**Polar metabolites in cerebrospinal fluid of healthy NOD-SCID mice**

Cerebrospinal fluid was drawn from the cisterna magna of healthy, untreated adult NOD-SCID mice, and samples visibly contaminated with blood were discarded. Polar metabolites were extracted in methanol and measured by targeted HILIC LC-MS. The extraction mix included Ellman's reagent, which reacts with free thiols such as glutathione and cysteine. CSF is a nutrient-poor fluid compared with blood plasma, and these mice are the healthy reference for animals carrying leukemia in the central nervous system.

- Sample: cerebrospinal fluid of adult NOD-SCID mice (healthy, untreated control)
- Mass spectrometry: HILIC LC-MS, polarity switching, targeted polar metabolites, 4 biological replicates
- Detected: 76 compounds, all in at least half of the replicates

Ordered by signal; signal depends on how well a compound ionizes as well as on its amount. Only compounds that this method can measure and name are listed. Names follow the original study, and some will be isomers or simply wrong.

| molecule | found in |
| --- | --- |
| Creatine | 4/4 |
| Glyceric acid | 4/4 |
| Glutamine | 4/4 |
| Lactic acid | 4/4 |
| Arginine | 4/4 |
| Nicotinamide | 4/4 |
| Histidine | 4/4 |
| Citric acid | 4/4 |
| Betaine | 4/4 |
| Sarcosine | 4/4 |
| Alanine | 4/4 |
| Creatinine | 4/4 |
| Methionine | 4/4 |
| Phosphocholine | 4/4 |
| Glycerophosphocholine | 4/4 |
| Lysine | 4/4 |
| Citrulline | 4/4 |
| Malic acid | 4/4 |
| Proline | 4/4 |
| Isoleucine | 4/4 |
| Phosphocreatine | 4/4 |
| Serine | 4/4 |
| Taurine | 4/4 |
| cis-Aconitic acid | 4/4 |
| Tyrosine | 4/4 |
| 2-Oxobutyric acid | 4/4 |
| Acetoacetic acid | 4/4 |
| Succinic acid | 4/4 |
| Tryptophan | 4/4 |
| Methionine sulfoxide | 4/4 |
| Pyridoxal | 4/4 |
| 2-Oxoisovaleric acid | 4/4 |
| 3-Methyl-2-oxovaleric acid | 4/4 |
| Orotic acid | 4/4 |
| Pyridoxine | 4/4 |
| Asymmetric dimethylarginine | 4/4 |
| Sorbitol | 4/4 |
| dTMP | 4/4 |
| N-Acetylglutamic acid | 4/4 |
| Cytosine | 4/4 |
| Cytidine | 4/4 |
| Fumaric acid | 4/4 |
| Argininosuccinic acid | 4/4 |
| Glutathione | 4/4 |
| Homocitrulline | 4/4 |
| Pipecolic acid | 4/4 |
| Glycine | 4/4 |
| Pseudouridine | 4/4 |
| Uric acid | 4/4 |
| CAR 3:0 | 4/4 |
| Phosphoethanolamine | 4/4 |
| Adenosine | 4/4 |
| Phosphoenolpyruvic acid | 4/4 |
| Thymine | 4/4 |
| Cysteine | 4/4 |
| Glutamic acid | 4/4 |
| 3-Phosphoglyceric acid | 4/4 |
| Guanidoacetic acid | 4/4 |
| Asparagine | 4/4 |
| Glycerol 3-phosphate | 4/4 |
| Ornithine | 4/4 |
| N-Acetylaspartic acid | 4/4 |
| Guanine | 4/4 |
| Aspartic acid | 4/4 |
| Xanthine | 4/4 |
| Thymidine | 4/4 |
| Indolelactic acid | 4/4 |
| Glucose 6-phosphate | 4/4 |
| Lipoic acid | 4/4 |
| N-Formylmethionine | 4/4 |
| Allantoin | 4/4 |
| N-Acetylphenylalanine | 4/4 |
| Cystine | 4/4 |
| AMP | 4/4 |
| UTP | 2/4 |
| Glutathione disulfide | 3/4 |

Creatine, glutamine, lactate and ascorbate give some of the strongest signals, in line with CSF being rich in glutamine and ascorbate. Peak areas depend on how well each compound ionizes, so the order reflects signal strength rather than true concentration.